Homo sapiens Actin-related protein 8 (ACTR8)

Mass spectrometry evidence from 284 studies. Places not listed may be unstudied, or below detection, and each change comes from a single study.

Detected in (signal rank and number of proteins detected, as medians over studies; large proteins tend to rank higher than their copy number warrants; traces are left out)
• pelvis [rank 1400 of 5400 (1 study)]
• vertebra bone marrow [rank 1500 of 5400 (1 study)]
• vertebra [rank 1600 of 5700 (1 study)]
• 1321N1 cells [rank 2300 of 11000 (1 study)]
• cancer cell lines [rank 2000 of 7300 (1 study)]
• MDA-MB-231-LM2 cells [rank 1800 of 5600 (1 study)]
• JeKo-1 cells [rank 1900 of 5500 (1 study)]
• SNU-C5 cells (Homo sapiens with Escherichia coli) [rank 2500 of 9100 (1 study)]
• D283 Med cells [rank 2700 of 9600 (1 study)]
• SNU-C5 cells [rank 2500 of 8000 (1 study)]
• fibroblasts (Homo sapiens with Human betaherpesvirus 5) [rank 2300 of 6900 (1 study)]
• LM2 cells [rank 2500 of 7400 (1 study)]
• embryoid bodies [rank 2800 of 9500 (1 study)]
• OCI-Ly1 cells [rank 2700 of 7900 (1 study)]
• OV81.2 cells [rank 2600 of 7200 (1 study)]
• T-ALL cells [rank 2700 of 7500 (1 study)]
• JJN-3 cells [rank 2900 of 8400 (1 study)]
• TIG-3 cells [rank 2600 of 6700 (1 study)]
• NCI-H929 cells [rank 3000 of 8500 (1 study)]
• KM12L4a cells [rank 2400 of 5600 (1 study)]
• metastatic pancreatic ductal adenocarcinoma tumor [rank 2800 of 7000 (1 study)]
• PLB-985 cells [rank 2800 of 5900 (1 study)]
• SK-BR-3 cells [rank 2700 of 5600 (1 study)]
• SK-MEL-28 cells [rank 3800 of 11000 (1 study)]
• NB4 cells [rank 2900 of 6000 (1 study)]
• THP-1 cells [rank 2900 of 6000 (4 studies, 2400 to 3400)]
• RS4;11 cells [rank 2800 of 5800 (1 study)]
• pelvis bone marrow [rank 2800 of 5500 (1 study)]
• SUM159PT cells [rank 3000 of 6400 (3 studies, 2700 to 3800)]
• MDA-MB-468 cells [rank 3400 of 8200 (2 studies, 2700 to 4200)]
• HFFF-TERT fibroblasts (Homo sapiens with human cytomegalovirus) [rank 2900 of 5800 (1 study)]
• skull [rank 2500 of 4200 (2 studies, 2000 to 3100)]
• melanoma cells [rank 3300 of 7400 (1 study)]
• HEL92.1.7 cells [rank 3000 of 5800 (1 study)]
• NCI-H1568 cells [rank 3300 of 7200 (1 study)]
• SKM-1 cells [rank 3000 of 6000 (1 study)]
• HL-60 cells [rank 3000 of 5700 (3 studies, 2900 to 3200)]
• MM6 cells [rank 3000 of 5900 (1 study)]
• TEX cells [rank 3200 of 6800 (1 study)]
• SIG-M5 cells [rank 3000 of 5800 (1 study)]
• U937 cells [rank 3100 of 6100 (4 studies, 2500 to 3500)]
• A549 cells (Homo sapiens with Influenza A virus) [rank 3700 of 8600 (1 study)]
• A549 cells (Homo sapiens with Simian adenovirus Y25 with Severe acute respiratory syndrome coronavirus 2) [rank 3200 of 6400 (1 study)]
• U1 cells (Homo sapiens with Human immunodeficiency virus 1) [rank 3200 of 6400 (1 study)]
• CD4+ CAR-T cells [rank 2900 of 5100 (1 study)]
• SH-SY5Y cells [rank 3800 of 8700 (7 studies, 850 to 5300)]
• K029A cells [rank 3300 of 6600 (1 study)]
• MDA-MB-231 cells [rank 3200 of 6200 (10 studies, middle half 2800 to 4500)]
• HEK293T cells [rank 3500 of 7100 (20 studies, middle half 2900 to 4000)]
• SD-1 cells [rank 3100 of 5700 (1 study)]
• GSC456 glioblastoma stem cells [rank 3400 of 7000 (1 study)]
• EOL-1 cells [rank 3100 of 5900 (1 study)]
• prostate cancer cells [rank 4000 of 9600 (1 study)]
• RC-K8 cells [rank 3700 of 7800 (1 study)]
• Mono-Mac-6 cells [rank 3200 of 6000 (1 study)]
• KG-1 cells [rank 3200 of 6000 (1 study)]
• A375 cells [rank 3500 of 7100 (4 studies, 3200 to 4200)]
• LPS141 cells [rank 3800 of 8200 (1 study)]
• PL-21 cells [rank 3200 of 5700 (1 study)]
• MV4-11 cells [rank 3600 of 7400 (3 studies, 3500 to 5600)]
• giant cell tumor of bone cells [rank 3600 of 7000 (1 study)]
• ML-2 cells [rank 3200 of 5800 (1 study)]
• SK-MEL-147 cells [rank 3800 of 8000 (1 study)]
• Flp-In T-REx 293 cells [rank 3900 of 8300 (1 study)]
• OCI-AML3 cells [rank 3300 of 6000 (1 study)]
• ERα-CALUX cells [rank 2900 of 4700 (1 study)]
• A549 cells [rank 3700 of 7200 (9 studies, middle half 3300 to 4700)]
• KG-1a cells [rank 3400 of 6000 (1 study)]
• iPSC-derived cardiomyocytes [rank 4000 of 8500 (2 studies, 2900 to 5100)]
• THP-1 macrophages [rank 3700 of 7100 (1 study)]
• THP-1 macrophages (Homo sapiens with Vaccinia virus) [rank 3700 of 7200 (1 study)]
• Hs 578T cells [rank 3300 of 5600 (2 studies, 3100 to 3400)]
• Hep3B2.1-7 cells [rank 3500 of 6600 (1 study)]
• HFFF-TERT fibroblasts (Homo sapiens with Vaccinia virus) [rank 3300 of 5800 (1 study)]
• Ishikawa cells [rank 3600 of 6800 (1 study)]
• MEL202 R625G-DEG cells [rank 3900 of 7900 (1 study)]
• iPSC-derived neurons [rank 3800 of 7500 (2 studies, 3700 to 3900)]
• BT-20 cells [rank 4000 of 8100 (1 study)]
• fibroblasts [rank 3800 of 7200 (2 studies, 3400 to 4100)]
• embryonic stem cells [rank 4000 of 8000 (4 studies, 3100 to 5200)]
• U-87 MG cells [rank 4000 of 7900 (2 studies, 3600 to 4400)]
• Caco-2 cells [rank 3800 of 7100 (2 studies, 2700 to 4800)]
• HFFF-TERT fibroblasts [rank 3400 of 5700 (1 study)]
• kidney tubular epithelial cells [rank 4300 of 9200 (1 study)]
• Kasumi-1 cells [rank 3500 of 5900 (1 study)]
• MCF10A cells [rank 3500 of 6000 (2 studies, 2600 to 4400)]
• LS180 cells [rank 4700 of 11000 (1 study)]
• SNU-423 cells [rank 3700 of 6600 (1 study)]
• MIA PaCa-2 cells [rank 3700 of 6500 (4 studies, 3100 to 5500)]
• HCT116 cells [rank 3700 of 6700 (10 studies, middle half 3300 to 4100)]
• MFM223 and MDA-MB-231 cells [rank 3800 of 6900 (1 study)]
• NALM-6 cells [rank 4100 of 8100 (1 study)]
• ovarian clear cell carcinoma cells [rank 3600 of 6100 (1 study)]
• HEK293 cells [rank 4000 of 7700 (16 studies, middle half 3600 to 4300)]
• U2OS cells [rank 4000 of 7600 (7 studies, 2900 to 6100)]
• MM.1S cells [rank 3700 of 6400 (6 studies, 570 to 4700)]
• glioblastoma cells [rank 3900 of 7200 (1 study)]
• MOLM-13 cells [rank 3500 of 5800 (3 studies, 2300 to 5000)]
• ME-1 cells [rank 3500 of 5800 (1 study)]
• T2 cells [rank 3200 of 4700 (1 study)]
• T47D cells [rank 3500 of 5600 (1 study)]
• OV231 cells [rank 4000 of 7200 (1 study)]
• OCI-AML2 cells [rank 3700 of 6100 (1 study)]
• SW480 cells [rank 4300 of 8200 (4 studies, 4100 to 5100)]
• cervical squamous cell carcinoma cells [rank 3700 of 6300 (1 study)]
• osteosarcoma cells [rank 4000 of 7100 (1 study)]
• hESC-derived organoids [rank 4000 of 7200 (1 study)]
• SK-N-BE(2) cells [rank 4100 of 7600 (1 study)]
• HAP1 cells [rank 4100 of 7200 (7 studies, 2400 to 5200)]
• mesangial cells [rank 4000 of 6800 (1 study)]
• OE33 cells [rank 3500 of 5500 (1 study)]
• induced pluripotent stem cells [rank 4200 of 7800 (8 studies, middle half 3800 to 4600)]
• UT-7 cells [rank 3700 of 5900 (1 study)]
• trophectoderm-like cells [rank 4500 of 8600 (1 study)]
• 293T cells [rank 4200 of 7600 (1 study)]
• 293T cells (Homo sapiens with Severe acute respiratory syndrome coronavirus 2) [rank 4200 of 7600 (1 study)]
• Huh7 cells (Homo sapiens with MERS coronavirus) [rank 4000 of 6900 (1 study)]
• NCI-H1975 cells [rank 4300 of 7900 (1 study)]
• PEO1 cells [rank 3900 of 6300 (1 study)]
• NCI-H2030 cells [rank 4300 of 7900 (1 study)]
• bone marrow mesenchymal stem cells [rank 4100 of 7100 (1 study)]
• Flp-In 293 cells [rank 4300 of 7700 (1 study)]
• KM12 cells [rank 4100 of 6700 (1 study)]
• Jurkat cells [rank 4300 of 7500 (8 studies, middle half 3700 to 4300)]
• CD34+ hematopoietic stem/progenitor cells [rank 4200 of 7000 (1 study)]
• Huh7 cells [rank 4300 of 7600 (5 studies, 4100 to 5800)]
• medulloblastoma [rank 4500 of 8200 (1 study)]
• OECM-1 cells [rank 4100 of 6700 (1 study)]
• A673 cells [rank 4000 of 6300 (1 study)]
• HT-1080 cells [rank 4600 of 8500 (2 studies, 4500 to 4700)]
• medulloblastoma tumor [rank 4600 of 8300 (1 study)]
• BLM cells [rank 4500 of 7700 (1 study)]
• neural progenitor cells [rank 4400 of 7500 (2 studies, 4200 to 4500)]
• OCI-AML5 cells [rank 3900 of 5900 (1 study)]
• MAST109 cells [rank 4700 of 8700 (1 study)]
• lymphoma cell lines [rank 4900 of 9100 (1 study)]
• AML cells [rank 3900 of 5800 (2 studies, 3900 to 4000)]
• SU.86.86 cells [rank 4500 of 7900 (1 study)]
• Huh7 cells (Homo sapiens with Severe acute respiratory syndrome coronavirus 2) [rank 4500 of 7600 (1 study)]
• A549-ACE2 cells [rank 3900 of 5700 (2 studies, 3500 to 4300)]
• SET-2 cells [rank 4000 of 5900 (1 study)]
• A2780 cells [rank 4500 of 7600 (2 studies, 4400 to 4600)]
• SW620 cells [rank 4300 of 6800 (3 studies, 3200 to 4400)]
• neurons [rank 3900 of 5800 (1 study)]
• GAMG cells [rank 4400 of 7400 (1 study)]
• RPMI-8226 cells [rank 4100 of 6200 (2 studies, 3200 to 4900)]
• DU145 cells [rank 4000 of 6000 (1 study)]
• SK-MEL-2 cells [rank 4200 of 6600 (1 study)]
• LS1034 cells [rank 4700 of 7900 (1 study)]
• WM239A cells [rank 4500 of 7200 (1 study)]
• germinal vesicle oocytes [rank 4100 of 6000 (1 study)]
• K562 cells [rank 4500 of 7300 (6 studies, 2500 to 5000)]
• BT-474 cells [rank 4700 of 7700 (2 studies, 2900 to 6400)]
• Calu-3 cells [rank 4600 of 7400 (1 study)]
• OVCAR-3 cells [rank 4900 of 8700 (2 studies, 3700 to 6200)]
• H1299 cells [rank 4600 of 7500 (2 studies, 4400 to 4800)]
• VCaP cells [rank 4500 of 7100 (1 study)]
• iPSC-derived neural cells [rank 4900 of 8300 (1 study)]
• glioma stem cells [rank 4900 of 8500 (2 studies, 4700 to 5200)]
• cultured breast cell line [rank 4500 of 6900 (1 study)]
• colorectal cancer organoids [rank 4300 of 6400 (1 study)]
• DLD-1 cells [rank 4700 of 7800 (4 studies, 1600 to 5600)]
• MCF-7 cells [rank 4800 of 7800 (9 studies, middle half 4300 to 5200)]
• induced neurons [rank 4700 of 7600 (3 studies, 2500 to 5000)]
• iPSC-derived cardiac cells [rank 4500 of 6800 (1 study)]
• RKO cells [rank 4600 of 7300 (3 studies, 3500 to 4700)]
• A549-ACE2 cells (Homo sapiens with Severe acute respiratory syndrome coronavirus 2) [rank 4300 of 6300 (1 study)]
• hTERT RPE-1 cells [rank 4800 of 7800 (2 studies, 4400 to 5300)]
• HEK293 Flp-In cells [rank 5000 of 8400 (1 study)]
• KYSE-270 cells [rank 5000 of 8300 (1 study)]
• Mast97 cells [rank 5100 of 8700 (1 study)]
• MelJuSo cells [rank 4500 of 6700 (1 study)]
• iPSC-derived macrophages [rank 5300 of 9100 (1 study)]
• osteoblasts [rank 4700 of 7100 (1 study)]
• CD4+ T cells [rank 5000 of 7700 (2 studies, 4500 to 5400)]
• KBM-7 cells [rank 4900 of 7500 (1 study)]
• HepG2 cells [rank 5000 of 8000 (10 studies, middle half 4300 to 5300)]
• DAOY cells [rank 4700 of 7000 (1 study)]
• Caco-2 cells (Homo sapiens with Severe acute respiratory syndrome coronavirus 2) [rank 4800 of 7400 (1 study)]
• Calu-3 cells (Homo sapiens with Severe acute respiratory syndrome coronavirus 2) [rank 4900 of 7400 (1 study)]
• BT-549 cells [rank 4900 of 7500 (1 study)]
• mesenchymal stem cells [rank 4900 of 7500 (1 study)]
• A431 cells [rank 5100 of 8000 (2 studies, 4900 to 5300)]
• LNCaP cells [rank 5000 of 7600 (2 studies, 3900 to 6100)]
• iPSC-derived astrocytes (Homo sapiens with JC polyomavirus) [rank 5000 of 7600 (1 study)]
• leukemic stem/progenitor cells [rank 5100 of 7800 (1 study)]
• PSN1 cells [rank 5400 of 8900 (1 study)]
• PANC-1 cells [rank 5300 of 8400 (3 studies, 3700 to 5900)]
• Merkel cell carcinoma xenograft tumor (Homo sapiens with Mus musculus) [rank 6000 of 11000 (1 study)]
• HT-29 cells [rank 5300 of 8300 (4 studies, 3300 to 6300)]
• MD55A3 cells [rank 5100 of 7700 (1 study)]
• LP-1 cells [rank 5300 of 8100 (1 study)]
• mobilized peripheral blood CD34+ cells [rank 5300 of 8300 (1 study)]
• ARPE-19 cells [rank 5300 of 8300 (1 study)]
• MCF7 and T47D cells [rank 5000 of 7400 (1 study)]
• T-REx-293 cells [rank 5600 of 8900 (1 study)]
• SEM cells [rank 5300 of 8100 (1 study)]
• foreskin fibroblasts [rank 5600 of 9000 (1 study)]
• HaCaT cells [rank 5700 of 9000 (2 studies, 4900 to 6400)]
• KCNR cells [rank 5600 of 8700 (1 study)]
• brain endothelial cells [rank 5600 of 8500 (1 study)]
• OPM-2 cells [rank 5500 of 8100 (1 study)]
• lentoid bodies [rank 5700 of 8700 (1 study)]
• HUVEC [rank 5900 of 8900 (2 studies, 5500 to 6300)]
• iPSC-derived dopaminergic neurons [rank 5900 of 8800 (1 study)]
• kidney endothelial cells [rank 5900 of 8500 (1 study)]
• aortic endothelial cells [rank 6000 of 8600 (1 study)]

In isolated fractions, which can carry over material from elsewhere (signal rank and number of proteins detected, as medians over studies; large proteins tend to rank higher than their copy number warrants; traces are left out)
• Huh7 cells, nucleus [rank 1200 of 4200 (1 study)]

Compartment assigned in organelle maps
• nucleus [U2OS cells, NCI-H1568 cells, NCI-H1975 cells, NCI-H2009 cells, NCI-H727 cells, Flp-In 293 cells]

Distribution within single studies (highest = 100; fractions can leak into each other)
• U-937 cells 100, PLB-985 cells 80, THP-1 cells 78, RS4;11 cells 77, down to SET-2 cells 35
• HEK293T cells 100, Jurkat cells 59, SK-N-AS cells 39, CAL-33 cells 33
• HEK293T cells 100, HCT116 cells 80, U2OS cells 68, RPE1 cells 54
• LPS141 cells 100, SK-MEL-147 cells 95, SK-MEL-2 cells 84, NCI-H1975 cells 72, down to K562 cells 40
• fractions of neural stem cells: nucleus 100, cytosol 43, whole 41
• fractions of HEK293T cells: REEP5-positive ER membrane vesicles 100, microsomes 51, whole 48

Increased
• heat shock vs control [crude chromatin fraction of human HEK293 cells]: 2.9-fold (n=3)
• heat shock followed by recovery vs control [crude chromatin fraction of human HEK293 cells]: 2.8-fold (n=3)
• MG132 (from 2 h after infection) vs no MG132, in vaccinia virus infection at 12 h [human HFFF-TERT fibroblasts]: 1.3-fold (n=3)
• FGF2 (24 h) vs control [human MCF-7 breast cancer cells]: quantified only in FGF2 24 h (n=3)
• FGF4 (24 h) vs control [human MCF-7 breast cancer cells]: quantified only in FGF4 24 h (n=3)
• 12 h after enzymatic dissociation vs undissociated monolayer [human induced pluripotent stem cell-derived retinal pigment epithelium monolayers]: 1.4-fold (n=3)
• 48 h after enzymatic dissociation vs undissociated monolayer [human induced pluripotent stem cell-derived retinal pigment epithelium monolayers]: 1.4-fold (n=3)

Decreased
• EBV infection (7 days) vs uninfected [primary B cells isolated from human peripheral blood and cultured]: 1.4-fold (n=3)
• cortical organoids (IDMA medium) vs undifferentiated iPSCs [10-week cortical organoids differentiated from human induced pluripotent stem cells vs human induced pluripotent stem cells (UCLiOO017-A-1 line)]: quantified only in iPSC (n=3)
• LIN28B siRNA vs non-targeting control siRNA [human Daoy medulloblastoma cells]: 2-fold (n=3)
• doxycycline induction of GFP-TDP-43 wild type vs uninduced [human HEK-293 cells with a doxycycline-inducible GFP-TDP-43 wild type transgene]: 1.5-fold (n=4)
• chronic heat stress 39 °C for 4 days vs 37 °C, wild type [human HEK293T cells]: 1.6-fold (n=3)
• chronic heat stress 39 °C for 1 day vs 37 °C, Hsp90α knockout [human HEK293T cells]: 1.7-fold (n=3)
• chronic heat stress 39 °C for 4 days vs 37 °C, Hsp90α knockout [human HEK293T cells]: 1.5-fold (n=3)
• chronic heat stress 39 °C for 1 day vs 37 °C, Hsp90β knockout [human HEK293T cells]: 1.9-fold (n=3)
• chronic heat stress 39 °C for 4 days vs 37 °C, Hsp90β knockout [human HEK293T cells]: 1.7-fold (n=3)
• DMAC1 knockout vs wild type [human HEK293T cells]: 1.9-fold (n=3)
• 14 days on 3D PDMS scaffolds vs day 0 [CD34-positive hematopoietic stem cells from mobilized peripheral blood of healthy donors, expanded in vitro]: 1.6-fold (n=4)
• PHD2 and GSTP1 double knockout vs control [human HT29 colorectal cancer cells]: 1.6-fold (n=3)
• replicative senescent vs proliferative [total lysate of human IMR90 lung fibroblasts]: 1.5-fold (n=4)
• Inflachromene (5 days) vs untreated [proliferative early-passage human IMR90 lung fibroblasts]: 1.8-fold (n=3)
• induced hepatocytes vs iPSCs, both control [induced hepatocytes differentiated from human iPSCs in culture vs human induced pluripotent stem cells]: quantified only in iPSC control (n=5)
• day 17 of differentiation vs day 0 [human induced pluripotent stem cells differentiated into keratinocytes in culture]: 1.6-fold (n=5)
• day 10 of neuronal differentiation vs undifferentiated iPSCs [human KOLF2.1J iPSCs differentiated into neurons in culture]: 1.7-fold (n=5)
• day 14 of neuronal differentiation vs undifferentiated iPSCs [human KOLF2.1J iPSCs differentiated into neurons in culture]: 2.2-fold (n=5)
• day 21 of neuronal differentiation vs undifferentiated iPSCs [human KOLF2.1J iPSCs differentiated into neurons in culture]: 2.2-fold (n=5)
• day 28 of neuronal differentiation vs undifferentiated iPSCs [human KOLF2.1J iPSCs differentiated into neurons in culture]: 2.1-fold (n=5)
• day 5 vs day 3 of doxycycline-induced NGN3 differentiation [human NGN3-inducible iPSC-derived neurons (NGN3m line) differentiated in culture]: 1.7-fold (n=3)
• day 21 of differentiation vs day 0 iPSCs [human Ff-I01 iPSCs differentiated into hepatocyte-like cells in 2D culture]: 1.8-fold (n=3)
• day 15 of differentiation vs day 0, wild type [human LUHMES cells differentiated towards neurons in culture]: quantified only in WT day 0 (n=3)
• palbociclib (7 days) vs DMSO, in serum-containing medium [human MDA-MB-231 breast cancer cells]: 2.1-fold (n=2)
• palbociclib (7 days) vs DMSO, serum-free medium for the last 24 h [human MDA-MB-231 breast cancer cells]: 1.8-fold (n=3)
• radioresistant vs parental (radiosensitive) [human MDA-MB-231 triple-negative breast cancer cells]: 3.1-fold (n=3)
• PMA vs untreated [human MO3.13 oligodendroglial cell line]: 1.5-fold (n=3)
• 5 uM brequinar (24 h) vs DMSO [human PaTu-8988T pancreatic cancer cells]: 1.4-fold (n=3)
• day 3 vs day 0 of neuronal induction, 2D culture [human ReNcell neural stem cells differentiated into neurons]: 1.9-fold (n=2)
• day 8 vs day 0 of neuronal induction, 2D culture [human ReNcell neural stem cells differentiated into neurons]: 2.2-fold (n=2)
• day 18 vs day 0 of neuronal induction, 2D culture [human ReNcell neural stem cells differentiated into neurons]: 2.3-fold (n=2)
• differentiation for 10 days vs undifferentiated, wild type [human SH-SY5Y neuroblastoma cells]: 1.6-fold (n=3)
• temozolomide for 6 days vs untreated [human U251 glioblastoma cells under continuous temozolomide treatment]: 1.9-fold (n=5)
• temozolomide for 10 days vs untreated [human U251 glioblastoma cells under continuous temozolomide treatment]: 2.2-fold (n=5)
• aging vs control [human WI-38 fibroblast cells]: 2.8-fold

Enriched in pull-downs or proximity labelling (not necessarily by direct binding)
• ARNTL pull-down vs IgG, enzalutamide-resistant 42D cells [RIME pull-downs from human 42D enzalutamide-resistant prostate cancer cells]: quantified only in ARNTL 42D (n=4)
• anti-IGF2BP3 pull-down vs control IgG, tunicamycin [anti-IGF2BP3 or control IgG immunoprecipitates from human HCT116 cells]: quantified only in IGF2BP3 tunicamycin (n=3)
• NUDT5 Y74F-3xFlag pull-down vs untagged control pull-down [anti-FLAG pull-downs from human HEK293T cells]: 2.4-fold (n=3, technical repeats)
• ARNTL pull-down vs IgG, cells in FBS [RIME pull-downs from human LNCaP prostate cancer cells]: quantified only in ARNTL FBS (n=4)
• TurboID-TAp53β pull-down vs TurboID alone [streptavidin pull-downs from human U2OS Flp-In T-REx cells expressing TurboID fusions, induced with tetracycline for 24 h]: 5.2-fold (n=3)
• TurboID-TAp53γ pull-down vs TurboID alone [streptavidin pull-downs from human U2OS Flp-In T-REx cells expressing TurboID fusions, induced with tetracycline for 24 h]: 3.7-fold (n=3)
• TurboID-Δ133p53α pull-down vs TurboID alone [streptavidin pull-downs from human U2OS Flp-In T-REx cells expressing TurboID fusions, induced with tetracycline for 24 h]: 5.3-fold (n=3)
• TurboID-Δ133p53β pull-down vs TurboID alone [streptavidin pull-downs from human U2OS Flp-In T-REx cells expressing TurboID fusions, induced with tetracycline for 24 h]: 4.6-fold (n=3)
• TurboID-Δ40p53α pull-down vs TurboID alone [streptavidin pull-downs from human U2OS Flp-In T-REx cells expressing TurboID fusions, induced with tetracycline for 24 h]: 6.7-fold (n=3)

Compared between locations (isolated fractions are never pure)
• nucleus vs cytosol, resting cells [Homo sapiens CD4+ T cells]: 4-fold higher (n=3)
• nuclear fraction vs cytoplasmic fraction [Homo sapiens HEK293F cells]: quantified only in nucleus input (n=4)
• nucleus vs whole cell input [human neural stem cells]: 2.5-fold higher (n=4)
• nucleus vs cytosol [human neural stem cells]: 2.3-fold higher (n=4)

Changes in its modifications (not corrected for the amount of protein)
• S132 phosphorylation (Q9H981): okadaic acid vs untreated [human retinal pigment epithelial cells]: 1.5-fold lower (n=3)
• S132 phosphorylation (Q9H981): DYRK1B-SFB overexpression (doxycycline, 36 h) vs DYRK1B control line [human RPE1 epithelial cells]: 1.6-fold lower (n=2)
• S132 phosphorylation (Q9H981): DYRK1A(WT)-SFB overexpression vs parental [human RPE-1 retinal pigment epithelial cells]: 1.5-fold lower (n=4)
• S412 phosphorylation (Q9H981): ionizing irradiation vs untreated, urea lysis [human U2OS osteosarcoma cells]: 1.5-fold higher (n=3)